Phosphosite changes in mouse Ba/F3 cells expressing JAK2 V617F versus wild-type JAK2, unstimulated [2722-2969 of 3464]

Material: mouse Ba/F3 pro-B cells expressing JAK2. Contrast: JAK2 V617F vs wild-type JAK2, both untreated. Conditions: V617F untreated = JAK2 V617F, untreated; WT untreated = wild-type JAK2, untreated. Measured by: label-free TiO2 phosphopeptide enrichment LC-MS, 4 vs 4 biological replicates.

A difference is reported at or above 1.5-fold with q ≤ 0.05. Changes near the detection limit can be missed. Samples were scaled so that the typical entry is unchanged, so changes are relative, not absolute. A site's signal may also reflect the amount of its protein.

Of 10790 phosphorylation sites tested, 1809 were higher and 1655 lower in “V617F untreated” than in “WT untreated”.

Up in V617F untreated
  Clip1 S199 – CAP-Gly domain-containing linker protein 1 [Q922J3] [1.8x, 4/4 agree, q=0.05]
  Eef1akmt1 S2 – EEF1A lysine methyltransferase 1 [Q9CY45] [1.8x, 4/4 agree, q=0.04]
  Eef1akmt1 S4 – EEF1A lysine methyltransferase 1 [Q9CY45] [1.8x, 4/4 agree, q=0.04]
  Cep131 S206 – Centrosomal protein of 131 kDa [Q62036] [1.8x, 4/4 agree, q=0.01]
  Msh6 S227 – DNA mismatch repair protein Msh6 [P54276] [1.8x, 4/4 agree, q=0.008]
  Pcif1 S30 – mRNA (2'-O-methyladenosine-N(6)-)-methyltransferase [P59114] [1.8x, 4/4 agree, q=0.01]
  Unc119 S39 – Protein unc-119 homolog A [Q9Z2R6] [1.8x, 4/4 agree, q=0.03]
  Edc3 S131 – Enhancer of mRNA-decapping protein 3 [Q8K2D3] [1.8x, 4/4 agree, q=0.009]
  Fam193a S683 – Protein FAM193A [Q8CGI1] [1.8x, 4/4 agree, q=0.03]
  Nucks1 T179 – Nuclear ubiquitous casein and cyclin-dependent kinase substrate 1 [Q80XU3] [1.8x, 4/4 agree, q=0.003]
  Rasgrp2 S563 – RAS guanyl-releasing protein 2 [Q9QUG9] [1.8x, 4/4 agree, q=0.01]
  Rplp2 S79 – Large ribosomal subunit protein P2 [P99027] [1.8x, 4/4 agree, q=0.02]
  Epb4.1 T157 – Protein 4.1 [A2A842] [1.8x, 3/3 agree, q=0.02]
  Samsn1 S297 and/or S301 – SAM domain-containing protein SAMSN-1 [P57725] [1.8x, 4/4 agree, q=0.009]
  Mdn1 S5012 – Midasin [A2ANY6] [1.8x, 4/4 agree, q=0.003]
  Ptpn7 S143 – Tyrosine-protein phosphatase non-receptor type 7 [Q8BUM3] [1.8x, 4/4 agree, q=0.01]
  Ripor2 S582 – Rho family-interacting cell polarization regulator 2 [Q80U16] [1.8x, 4/4 agree, q=0.008]
  Q8K039 S150 – Uncharacterized protein KIAA1143 homolog [1.8x, 4/4 agree, q=0.006]
  Sh3bp5l S377 – SH3 domain-binding protein 5-like [Q99LH9] [1.8x, 3/3 agree, q=0.01]
  Huwe1 T3927 – E3 ubiquitin-protein ligase HUWE1 [Q7TMY8] [1.8x, 4/4 agree, q=0.002]
  Kidins220 S1544 – Kinase D-interacting substrate of 220 kDa [E9Q9B7] [1.8x, 4/4 agree, q=0.01]
  Usp42 S1227 – Ubiquitin carboxyl-terminal hydrolase 42 [B2RQC2] [1.8x, 4/4 agree, q=0.01]
  Rreb1 S1667 – Ras-responsive element-binding protein 1 [Q3UH06] [1.8x, 4/4 agree, q=0.04]
  Trim28 S752 – Transcription intermediary factor 1-beta [Q62318] [1.8x, 4/4 agree, q=0.008]
  Snw1 S224 – SNW domain-containing protein 1 [Q9CSN1] [1.8x, 4/4 agree, q=0.02]
  Mki67 S337 – Proliferation marker protein Ki-67 [E9PVX6] [1.8x, 4/4 agree, q=0.05]
  Slc16a6 S322 – Monocarboxylate transporter 7 [B1AT66] [1.8x, 4/4 agree, q=0.005]
  Mindy1 S440 – Ubiquitin carboxyl-terminal hydrolase MINDY-1 [Q76LS9] [1.8x, 4/4 agree, q=0.04]
  Eif5b S209 – Eukaryotic translation initiation factor 5B [Q05D44] [1.8x, 4/4 agree, q=0.01]
  Prrc2a S761 – Protein PRRC2A [Q7TSC1] [1.8x, 4/4 agree, q=0.04]
  H2-D1 S356 – H-2 class I histocompatibility antigen, D-K alpha chain [P14426] [1.8x, 4/4 agree, q=0.005]
  Mink1 S750 – Misshapen-like kinase 1 [Q9JM52] [1.8x, 4/4 agree, q=0.01]
  Nfatc2 S860 – Nuclear factor of activated T-cells, cytoplasmic 2 [Q60591] [1.8x, 4/4 agree, q=0.005]
  Ercc5 S341 – DNA excision repair protein ERCC-5 [P35689] [1.8x, 4/4 agree, q=0.008]
  Pag1 S379 – Phosphoprotein associated with glycosphingolipid-enriched microdomains 1 [Q3U1F9] [1.8x, 4/4 agree, q=0.05]
  Pdcd11 S1468 – Protein RRP5 homolog [Q6NS46] [1.8x, 4/4 agree, q=0.001]
  Zcchc8 T495 – Zinc finger CCHC domain-containing protein 8 [Q9CYA6] [1.8x, 4/4 agree, q=0.02]
  Rprd2 S392 – Regulation of nuclear pre-mRNA domain-containing protein 2 [Q6NXI6] [1.8x, 4/4 agree, q=0.009]
  Ptma S2 – Prothymosin alpha [P26350] [1.8x, 4/4 agree, q=0.01]
  Ring1 S229 – E3 ubiquitin-protein ligase RING1 [O35730] [1.8x, 3/3 agree, q=0.05]
  Uprt S25 – Uracil phosphoribosyltransferase homolog [B1AVZ0] [1.8x, 3/3 agree, q=0.02]
  Rmdn3 S83 – Regulator of microtubule dynamics protein 3 [Q3UJU9] [1.8x, 4/4 agree, q=0.02]
  Heca S269 – Hdc homolog, cell cycle regulator [Q3V1N5] [1.8x, 4/4 agree, q=0.006]
  Atrx S1053 – Transcriptional regulator ATRX [Q61687] [1.8x, 4/4 agree, q=0.005]
  Mrtfa S492 – Myocardin-related transcription factor A [Q8K4J6] [1.8x, 4/4 agree, q=0.03]
  Dnmt1 T308 – DNA (cytosine-5)-methyltransferase 1 [P13864] [1.8x, 4/4 agree, q=0.03]
  Rreb1 S1137 – Ras-responsive element-binding protein 1 [Q3UH06] [1.8x, 4/4 agree, q=0.007]
  IntS13 S623 – Integrator complex subunit 13 [Q8QZV7] [1.8x, 2/2 agree, q=0.04]
  Ptbp3 S425 – Polypyrimidine tract-binding protein 3 [Q8BHD7] [1.8x, 4/4 agree, q=0.007]
  Rnf149 S341 – E3 ubiquitin-protein ligase RNF149 [Q3U2C5] [1.8x, 4/4 agree, q=0.03]
  Atp6v0a2 S695 – V-type proton ATPase 116 kDa subunit a 2 [P15920] [1.8x, 4/4 agree, q=0.03]
  Leo1 S206 – RNA polymerase-associated protein LEO1 [Q5XJE5] [1.8x, 4/4 agree, q=0.01]
  Tle4 S265 – Transducin-like enhancer protein 4 [Q62441] [1.8x, 4/4 agree, q=0.03]
  FAM120A S433 – Constitutive coactivator of PPAR-gamma-like protein 1 [Q6A0A9] [1.8x, 4/4 agree, q=0.007]
  Spg11 S1948 – Spatacsin [Q3UHA3] [1.8x, 3/3 agree, q=0.04]
  Mdc1 S176 – Mediator of DNA damage checkpoint protein 1 [Q5PSV9] [1.8x, 4/4 agree, q=0.002]
  Bltp3b S418 – Bridge-like lipid transfer protein family member 3B [A2RSJ4] [1.8x, 4/4 agree, q=0.03]
  Top2a S1370 – DNA topoisomerase 2-alpha [Q01320] [1.8x, 4/4 agree, q=0.005]
  Inpp5d S972 – Phosphatidylinositol 3,4,5-trisphosphate 5-phosphatase 1 [Q9ES52] [1.8x, 4/4 agree, q=0.003]
  Ranbp2 S2117 – E3 SUMO-protein ligase RanBP2 [Q9ERU9] [1.8x, 4/4 agree, q=0.004]
  Gpn1 S314 – GPN-loop GTPase 1 [Q8VCE2] [1.8x, 4/4 agree, q=0.04]
  Osbp S191 – Oxysterol-binding protein 1 [Q3B7Z2] [1.8x, 4/4 agree, q=0.008]
  Ssx2ip S537 and/or S541 – Afadin- and alpha-actinin-binding protein [Q8VC66] [1.8x, 4/4 agree, q=0.02]
  Usp34 T3420 – Ubiquitin carboxyl-terminal hydrolase 34 [Q6ZQ93] [1.8x, 4/4 agree, q=0.02]
  Aimp1 S99 – Aminoacyl tRNA synthase complex-interacting multifunctional protein 1 [P31230] [1.8x, 4/4 agree, q=0.006]
  Rps6kb1 S447 – Ribosomal protein S6 kinase beta-1 [Q8BSK8] [1.8x, 4/4 agree, q=0.006]
  Atg2b S240 – Autophagy-related protein 2 homolog B [Q80XK6] [1.8x, 4/4 agree, q=0.02]
  Limk2 S298 – LIM domain kinase 2 [O54785] [1.8x, 4/4 agree, q=0.03]
  Atm S1897 – Serine-protein kinase ATM [Q62388] [1.7x, 4/4 agree, q=0.01]
  Vps13d T1756 and/or S1760 – Vacuolar protein sorting 13D [B1ART1] [1.7x, 4/4 agree, q=0.03]
  Macf1 S3082 – Microtubule-actin cross-linking factor 1, isoforms 1/2/3/4 [Q9QXZ0] [1.7x, 4/4 agree, q=0.003]
  Ptges3 S44 – Prostaglandin E synthase 3 [Q9R0Q7] [1.7x, 4/4 agree, q=0.04]
  Braf S135 – Serine/threonine-protein kinase B-raf [P28028] [1.7x, 4/4 agree, q=0.03]
  Prkce S350 – Protein kinase C epsilon type [P16054] [1.7x, 4/4 agree, q=0.05]
  Kmt2c S1303 – Histone-lysine N-methyltransferase 2C [Q8BRH4] [1.7x, 4/4 agree, q=0.04]
  Nfatc2 S150 – Nuclear factor of activated T-cells, cytoplasmic 2 [Q60591] [1.7x, 4/4 agree, q=0.003]
  Clasp1 S594 – CLIP-associating protein 1 [Q80TV8] [1.7x, 4/4 agree, q=0.01]
  Synrg S998 – Synergin gamma [Q5SV85] [1.7x, 4/4 agree, q=0.02]
  Dock2 S1683 – Dedicator of cytokinesis protein 2 [Q8C3J5] [1.7x, 4/4 agree, q=0.002]
  Mybbp1a S1280 – Myb-binding protein 1A [Q7TPV4] [1.7x, 4/4 agree, q=0.03]
  Son S1807 – Protein SON [Q9QX47] [1.7x, 4/4 agree, q=0.04]
  Son S1808 – Protein SON [Q9QX47] [1.7x, 4/4 agree, q=0.04]
  Rbm39 S334 and/or S337 – RNA-binding protein 39 [Q8VH51] [1.7x, 3/3 agree, q=0.02]
  Trip12 S312 – E3 ubiquitin-protein ligase TRIP12 [G5E870] [1.7x, 4/4 agree, q=0.04]
  Nav1 S202 – Neuron navigator 1 [Q8CH77] [1.7x, 4/4 agree, q=0.009]
  Kmt2c S4292 and/or S4296 – Histone-lysine N-methyltransferase 2C [Q8BRH4] [1.7x, 4/4 agree, q=0.02]
  H1-4 S36 – Histone H1.4 [P43274] [1.7x, 4/4 agree, q=0.03]
  Stk17b S10 – Serine/threonine-protein kinase 17B [Q8BG48] [1.7x, 4/4 agree, q=0.02]
  Patl1 T178 – Protein PAT1 homolog 1 [Q3TC46] [1.7x, 4/4 agree, q=0.006]
  Zeb2 S36 and/or T38 – Zinc finger E-box-binding homeobox 2 [Q9R0G7] [1.7x, 4/4 agree, q=0.003]
  Dync1i2 S86 – Cytoplasmic dynein 1 intermediate chain 2 [O88487] [1.7x, 4/4 agree, q=0.01]
  Kdm1a S167 – Lysine-specific histone demethylase 1A [Q6ZQ88] [1.7x, 4/4 agree, q=0.005]
  Hmgxb4 S505 – High mobility group protein 2-like 1 [Q80Y32] [1.7x, 4/4 agree, q=0.03]
  Eif2s2 S2 – Eukaryotic translation initiation factor 2 subunit 2 [Q99L45] [1.7x, 4/4 agree, q=0.002]
  Map1a S2212 – Microtubule-associated protein 1A [Q9QYR6] [1.7x, 4/4 agree, q=0.02]
  Rreb1 S161 – Ras-responsive element-binding protein 1 [Q3UH06] [1.7x, 4/4 agree, q=0.04]
  Taok3 S442 – Serine/threonine-protein kinase TAO3 [Q8BYC6] [1.7x, 4/4 agree, q=0.02]
  Rcsd1 S297 – CapZ-interacting protein [Q3UZA1] [1.7x, 4/4 agree, q=0.03]
  Tp53bp1 S579 – TP53-binding protein 1 [P70399] [1.7x, 3/3 agree, q=0.02]
  Ndrg1 S330 – Protein NDRG1 [Q62433] [1.7x, 4/4 agree, q=0.003]
  Rif1 S2144 – Telomere-associated protein RIF1 [Q6PR54] [1.7x, 4/4 agree, q=0.05]
  Usp1 S66 – Ubiquitin carboxyl-terminal hydrolase 1 [Q8BJQ2] [1.7x, 3/3 agree, q=0.03]
  Pacs1 S28 – Phosphofurin acidic cluster sorting protein 1 [Q8K212] [1.7x, 4/4 agree, q=0.01]
  Agps S57 – Alkyldihydroxyacetonephosphate synthase, peroxisomal [Q8C0I1] [1.7x, 4/4 agree, q=0.02]
  Gtpbp1 S12 – GTP-binding protein 1 [O08582] [1.7x, 4/4 agree, q=0.02]
  Inf2 S1251 – Inverted formin-2 [Q0GNC1] [1.7x, 4/4 agree, q=0.05]
  Eif3g T41 – Eukaryotic translation initiation factor 3 subunit G [Q9Z1D1] [1.7x, 4/4 agree, q=0.02]
  Rif1 S1538 – Telomere-associated protein RIF1 [Q6PR54] [1.7x, 4/4 agree, q=0.01]
  Aff4 S489 – AF4/FMR2 family member 4 [Q9ESC8] [1.7x, 4/4 agree, q=0.007]
  Nvl S210 – Nuclear valosin-containing protein-like [Q9DBY8] [1.7x, 4/4 agree, q=0.05]
  Rnf113a1 S6 – Ring finger protein 113A1 [Q8R3P8] [1.7x, 4/4 agree, q=0.005]
  Phactr4 S505 – Phosphatase and actin regulator 4 [Q501J7] [1.7x, 4/4 agree, q=0.006]
  Rab11fip1 S282 – Rab11 family-interacting protein 1 [Q9D620] [1.7x, 4/4 agree, q=0.02]
  Kmt2a S516 – Histone-lysine N-methyltransferase 2A [P55200] [1.7x, 4/4 agree, q=0.03]
  Ell2 S501 – RNA polymerase II elongation factor ELL2 [Q3UKU1] [1.7x, 4/4 agree, q=0.02]
  Macroh2a1 S170 – Core histone macro-H2A.1 [Q9QZQ8] [1.7x, 4/4 agree, q=0.009]
  Hexim2 S168 – Protein HEXIM2 [Q3TVI4] [1.7x, 4/4 agree, q=0.008]
  Nav1 S197 – Neuron navigator 1 [Q8CH77] [1.7x, 4/4 agree, q=0.007]
  Med13 T326 – Mediator of RNA polymerase II transcription subunit 13 [Q5SWW4] [1.7x, 4/4 agree, q=0.01]
  Ndrg3 S334 – Protein NDRG3 [Q9QYF9] [1.7x, 4/4 agree, q=0.03]
  Srrm1 T913 – Serine/arginine repetitive matrix protein 1 [Q52KI8] [1.7x, 4/4 agree, q=0.007]
  Hdac1 S410 – Histone deacetylase 1 [O09106] [1.7x, 4/4 agree, q=0.04]
  U2surp S238 – U2 snRNP-associated SURP motif-containing protein [Q6NV83] [1.7x, 3/3 agree, q=0.03]
  Mki67 T527 – Proliferation marker protein Ki-67 [E9PVX6] [1.7x, 4/4 agree, q=0.003]

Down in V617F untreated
  Slc4a2 S439 – Anion exchange protein 2 [P13808] [1.8x, 4/4 agree, q=0.01]
  Slc4a2 S445 – Anion exchange protein 2 [P13808] [1.8x, 3/3 agree, q=0.03]
  Nup50 S234 – Nuclear pore complex protein Nup50 [Q9JIH2] [1.8x, 4/4 agree, q=0.02]
  Taf3 T224 – Transcription initiation factor TFIID subunit 3 [Q5HZG4] [1.8x, 4/4 agree, q=0.002]
  H2ax S137 – Histone H2AX [P27661] [1.8x, 4/4 agree, q=0.003]
  Helb S1015 – DNA helicase B [Q6NVF4] [1.8x, 3/3 agree, q=0.02]
  Ccnk S329 – Cyclin-K [O88874] [1.8x, 4/4 agree, q=0.004]
  Znf609 S803 – Zinc finger protein 609 [Q8BZ47] [1.8x, 4/4 agree, q=0.01]
  Map3k20 S687 – Mitogen-activated protein kinase kinase kinase 20 [Q9ESL4] [1.8x, 3/3 agree, q=0.007]
  Slc16a1 S213 – Monocarboxylate transporter 1 [P53986] [1.8x, 4/4 agree, q=0.002]
  Zfpm1 S901 – Zinc finger protein ZFPM1 [O35615] [1.8x, 4/4 agree, q=0.02]
  Map7d1 S368 – MAP7 domain-containing protein 1 [A2AJI0] [1.8x, 4/4 agree, q=0.05]
  Srsf1 S2 – Serine/arginine-rich splicing factor 1 [Q6PDM2] [1.8x, 4/4 agree, q=0.01]
  Prrc2a S1118 – Protein PRRC2A [Q7TSC1] [1.8x, 4/4 agree, q=0.03]
  Prag1 Y391 – Inactive tyrosine-protein kinase PRAG1 [Q571I4] [1.8x, 2/2 agree, q=0.02]
  Srrm2 T955 – Serine/arginine repetitive matrix protein 2 [Q8BTI8] [1.8x, 4/4 agree, q=0.004]
  Cic S766 – Protein capicua homolog [Q924A2] [1.8x, 4/4 agree, q=0.02]
  Sipa1l1 S255 – Signal-induced proliferation-associated 1-like protein 1 [Q8C0T5] [1.8x, 4/4 agree, q=0.007]
  Pnn S100 – Pinin [O35691] [1.8x, 4/4 agree, q=0.004]
  Anks1a S663 – Ankyrin repeat and SAM domain-containing protein 1A [P59672] [1.8x, 4/4 agree, q=0.003]
  Mcm6 S13 – DNA replication licensing factor MCM6 [P97311] [1.8x, 4/4 agree, q=0.05]
  Aplf S131 – Aprataxin and PNK-like factor [Q9D842] [1.8x, 4/4 agree, q=0.002]
  Septin7 S422 – Septin-7 [O55131] [1.8x, 4/4 agree, q=0.004]
  Htatsf1 S441 – 17S U2 SnRNP complex component HTATSF1 [Q8BGC0] [1.8x, 4/4 agree, q=0.01]
  Mon2 S1213 – Protein MON2 homolog [Q80TL7] [1.8x, 4/4 agree, q=0.02]
  Tomm22 S15 – Mitochondrial import receptor subunit TOM22 homolog [Q9CPQ3] [1.8x, 3/3 agree, q=0.02]
  Csnk1g1 S361 – Casein kinase I isoform gamma-1 [Q8BTH8] [1.8x, 4/4 agree, q=0.04]
  Thrap3 S248 – Thyroid hormone receptor-associated protein 3 [Q569Z6] [1.8x, 4/4 agree, q=0.03]
  Hsp90aa1 S231 – Heat shock protein HSP 90-alpha [P07901] [1.8x, 4/4 agree, q=0.01]
  Fli1 S39 – Friend leukemia integration 1 [P26323] [1.8x, 3/3 agree, q=0.006]
  Nelfe S115 – Negative elongation factor E [P19426] [1.8x, 4/4 agree, q=0.02]
  Sde2 S269 – Splicing regulator SDE2 [Q8K1J5] [1.8x, 4/4 agree, q=0.005]
  Cnr2 T338 – Cannabinoid receptor 2 [P47936] [1.8x, 3/3 agree, q=0.006]
  Znf638 S606 – Zinc finger protein 638 [Q61464] [1.8x, 4/4 agree, q=0.01]
  Edc4 S727 – Enhancer of mRNA-decapping protein 4 [Q3UJB9] [1.8x, 4/4 agree, q=0.03]
  Dbi S2 – Acyl-CoA-binding protein [P31786] [1.8x, 4/4 agree, q=0.02]
  Arhgef11 T698 – Rho guanine nucleotide exchange factor 11 [Q68FM7] [1.8x, 4/4 agree, q=0.03]
  Dbnl S291 – Drebrin-like protein [Q62418] [1.8x, 3/3 agree, q=0.04]
  Brd2 S333 – Bromodomain-containing protein 2 [Q7JJ13] [1.8x, 4/4 agree, q=0.02]
  Ddx27 S133 – Probable ATP-dependent RNA helicase DDX27 [Q921N6] [1.8x, 4/4 agree, q=0.02]
  Pno1 T8 – RNA-binding protein PNO1 [Q9CPS7] [1.8x, 4/4 agree, q=0.01]
  Osbpl3 S405 – Oxysterol-binding protein [Q9DBS9] [1.8x, 4/4 agree, q=0.02]
  Plec S4392 – Plectin [Q9QXS1] [1.8x, 2/2 agree, q=0.05]
  Pi4ka S263 – Phosphatidylinositol 4-kinase alpha [E9Q3L2] [1.8x, 4/4 agree, q=0.003]
  Med26 S435 – Mediator of RNA polymerase II transcription subunit 26 [Q7TN02] [1.8x, 4/4 agree, q=0.009]
  Efr3a S360 – Protein EFR3 homolog A [Q8BG67] [1.8x, 4/4 agree, q=0.04]
  Arfgef2 T244 – Brefeldin A-inhibited guanine nucleotide-exchange protein 2 [A2A5R2] [1.8x, 4/4 agree, q=0.01]
  Gng12 S10 – Guanine nucleotide-binding protein G(I)/G(S)/G(O) subunit gamma-12 [Q9DAS9] [1.8x, 4/4 agree, q=0.002]
  Nherf1 S289 – Na(+)/H(+) exchange regulatory cofactor NHE-RF1 [P70441] [1.8x, 4/4 agree, q=0.001]
  Spn S371 – Leukosialin [P15702] [1.8x, 4/4 agree, q=0.005]
  Gab2 S612 – GRB2-associated-binding protein 2 [Q9Z1S8] [1.8x, 4/4 agree, q=0.03]
  Srrm1 S550 – Serine/arginine repetitive matrix protein 1 [Q52KI8] [1.8x, 4/4 agree, q=0.04]
  Spen S1395 – Msx2-interacting protein [Q62504] [1.8x, 4/4 agree, q=0.05]
  Utp15 S517 – U3 small nucleolar RNA-associated protein 15 homolog [Q8C7V3] [1.8x, 4/4 agree, q=0.04]
  Jund S100 – Transcription factor JunD [P15066] [1.8x, 4/4 agree, q=0.03]
  Synrg S1067 – Synergin gamma [Q5SV85] [1.8x, 2/2 agree, q=0.03]
  Srrm2 S452 – Serine/arginine repetitive matrix protein 2 [Q8BTI8] [1.8x, 4/4 agree, q=0.001]
  Pnn S450 – Pinin [O35691] [1.8x, 3/3 agree, q=0.01]
  Zc3h14 S515 – Zinc finger CCCH domain-containing protein 14 [Q8BJ05] [1.8x, 4/4 agree, q=0.01]
  Otud4 S554 – OTU domain-containing protein 4 [B2RRE7] [1.8x, 4/4 agree, q=0.005]
  Tbc1d1 T1242 – TBC1 domain family member 1 [Q60949] [1.8x, 3/3 agree, q=0.01]
  Gpatch8 S735 – G patch domain-containing protein 8 [A2A6A1] [1.8x, 3/3 agree, q=0.01]
  Q3U6N9 S33 – UPF0488 protein C8orf33 homolog [1.8x, 4/4 agree, q=0.04]
  Rnmt S100 – mRNA cap guanine-N(7) methyltransferase [Q9D0L8] [1.8x, 4/4 agree, q=0.04]
  Ppp1r18 S212 – Phostensin [Q8BQ30] [1.8x, 4/4 agree, q=0.008]
  Thrap3 S679 – Thyroid hormone receptor-associated protein 3 [Q569Z6] [1.8x, 4/4 agree, q=0.002]
  Spn S347 – Leukosialin [P15702] [1.8x, 4/4 agree, q=0.01]
  Agap3 S573 – Arf-GAP with GTPase, ANK repeat and PH domain-containing protein 3 [Q8VHH5] [1.8x, 4/4 agree, q=0.02]
  Mis18a S5 – Protein Mis18-alpha [Q9CZJ6] [1.8x, 4/4 agree, q=0.01]
  Mark2 S453 – Serine/threonine-protein kinase MARK2 [Q05512] [1.8x, 4/4 agree, q=0.005]
  H2ax S140 – Histone H2AX [P27661] [1.8x, 4/4 agree, q=0.01]
  Mideas S456 – Mitotic deacetylase associated SANT domain protein [E9Q2I4] [1.8x, 4/4 agree, q=0.03]
  Srsf9 S190 – Serine/arginine-rich splicing factor 9 [Q9D0B0] [1.7x, 4/4 agree, q=0.02]
  Matr3 S604 – Matrin-3 [Q8K310] [1.7x, 4/4 agree, q=0.005]
  Ncor2 T1406 – Nuclear receptor corepressor 2 [Q9WU42] [1.7x, 3/3 agree, q=0.03]
  Ndrg1 S362 – Protein NDRG1 [Q62433] [1.7x, 3/3 agree, q=0.03]
  Incenp S218 – Inner centromere protein [Q9WU62] [1.7x, 4/4 agree, q=0.04]
  Ikzf2 S56 – Zinc finger protein Helios [P81183] [1.7x, 4/4 agree, q=0.01]
  Tcf20 S588 – Transcription factor 20 [Q9EPQ8] [1.7x, 4/4 agree, q=0.008]
  Elac2 S200 – Zinc phosphodiesterase ELAC protein 2 [Q80Y81] [1.7x, 4/4 agree, q=0.01]
  Elac2 S195 – Zinc phosphodiesterase ELAC protein 2 [Q80Y81] [1.7x, 4/4 agree, q=0.01]
  Mink1 S603 – Misshapen-like kinase 1 [Q9JM52] [1.7x, 4/4 agree, q=0.04]
  Polr2a S1836 – DNA-directed RNA polymerase II subunit RPB1 [P08775] [1.7x, 3/3 agree, q=0.004]
  Peak1 S282 – Inactive tyrosine-protein kinase PEAK1 [Q69Z38] [1.7x, 4/4 agree, q=0.01]
  Slc4a2 S442 – Anion exchange protein 2 [P13808] [1.7x, 3/3 agree, q=0.03]
  Pank1 S11 – Pantothenate kinase 1 [Q8K4K6] [1.7x, 4/4 agree, q=0.02]
  Atf7ip S885 – Activating transcription factor 7-interacting protein 1 [Q7TT18] [1.7x, 4/4 agree, q=0.02]
  Sntb2 S90 – Beta-2-syntrophin [Q61235] [1.7x, 3/3 agree, q=0.04]
  Spn T378 – Leukosialin [P15702] [1.7x, 4/4 agree, q=0.007]
  Map1a S2230 – Microtubule-associated protein 1A [Q9QYR6] [1.7x, 4/4 agree, q=0.04]
  Znf263 S315 – Zinc finger protein 263 [Q8CF60] [1.7x, 2/2 agree, q=0.03]
  Srsf11 S442 – Serine and arginine-rich splicing factor 11 [E9Q6E5] [1.7x, 3/3 agree, q=0.02]
  Iws1 S306 – Protein IWS1 homolog [Q8C1D8] [1.7x, 3/3 agree, q=0.01]
  Spn S343 – Leukosialin [P15702] [1.7x, 4/4 agree, q=0.02]
  Casp3 S12 – Caspase-3 [P70677] [1.7x, 4/4 agree, q=0.02]
  Mast3 S1156 – Microtubule-associated serine/threonine-protein kinase 3 [Q3U214] [1.7x, 3/3 agree, q=0.03]
  Hmga1 S6 – High mobility group protein HMG-I/HMG-Y [P17095] [1.7x, 3/3 agree, q=0.05]
  Hdgfl2 S199 – Hepatoma-derived growth factor-related protein 2 [Q3UMU9] [1.7x, 4/4 agree, q=0.003]
  Mapk8 T183 and/or Y185 – Mitogen-activated protein kinase 8 [Q91Y86] [1.7x, 4/4 agree, q=0.02]
  Mllt1 S463 – Btk-PH-domain binding protein [Q9ERL0] [1.7x, 4/4 agree, q=0.03]
  Ctr9 S970 – RNA polymerase-associated protein CTR9 homolog [Q62018] [1.7x, 2/2 agree, q=0.02]
  Nup214 S930 – Nuclear pore complex protein Nup214 [Q80U93] [1.7x, 4/4 agree, q=0.02]
  Coro1a T418 – Coronin-1A [O89053] [1.7x, 4/4 agree, q=0.005]
  Sptbn1 S2318 – Spectrin beta chain, non-erythrocytic 1 [Q62261] [1.7x, 4/4 agree, q=0.03]
  Srrm2 S1399 – Serine/arginine repetitive matrix protein 2 [Q8BTI8] [1.7x, 4/4 agree, q=0.03]
  Irf3 S135 – Interferon regulatory factor 3 [P70671] [1.7x, 4/4 agree, q=0.004]
  Rhox5 S141 – Homeobox protein Rhox5 [P52651] [1.7x, 4/4 agree, q=0.01]
  Top1 S396 – DNA topoisomerase 1 [Q04750] [1.7x, 4/4 agree, q=0.009]
  Zc3h18 S771 – Zinc finger CCCH domain-containing protein 18 [Q0P678] [1.7x, 2/2 agree, q=0.04]
  Vim S339 – Vimentin [P20152] [1.7x, 3/3 agree, q=0.03]
  Klf13 S163 – Krueppel-like factor 13 [Q9JJZ6] [1.7x, 3/3 agree, q=0.01]
  Brip1 S994 – Fanconi anemia group J protein homolog [Q5SXJ3] [1.7x, 4/4 agree, q=0.003]
  Usp24 S1152 and/or S1153 and/or S1157 – Ubiquitin carboxyl-terminal hydrolase 24 [B1AY13] [1.7x, 4/4 agree, q=0.02]
  Usp24 S1143 – Ubiquitin carboxyl-terminal hydrolase 24 [B1AY13] [1.7x, 4/4 agree, q=0.02]
  Hnrnpul2 S226 – Heterogeneous nuclear ribonucleoprotein U-like protein 2 [Q00PI9] [1.7x, 4/4 agree, q=0.01]
  Setd2 S633 – Histone-lysine N-methyltransferase SETD2 [E9Q5F9] [1.7x, 3/3 agree, q=0.02]
  Zbtb11 S493 – Zinc finger and BTB domain-containing protein 11 [G5E8B9] [1.7x, 4/4 agree, q=0.007]
  Hnrnpul2 S191 – Heterogeneous nuclear ribonucleoprotein U-like protein 2 [Q00PI9] [1.7x, 4/4 agree, q=0.02]
  Bmp2k S791 – BMP-2-inducible protein kinase [Q91Z96] [1.7x, 4/4 agree, q=0.04]
  Prr11 S315 – Proline-rich protein 11 [Q8BHE0] [1.7x, 4/4 agree, q=0.009]
  Sipa1l1 S1410 – Signal-induced proliferation-associated 1-like protein 1 [Q8C0T5] [1.7x, 4/4 agree, q=0.01]
  Anxa2 T3 – Annexin A2 [P07356] [1.7x, 4/4 agree, q=0.02]
  Enah S740 – Protein enabled homolog [Q03173] [1.7x, 4/4 agree, q=0.01]
  Slc33a1 S42 – Acetyl-coenzyme A transporter 1 [Q99J27] [1.7x, 3/3 agree, q=0.008]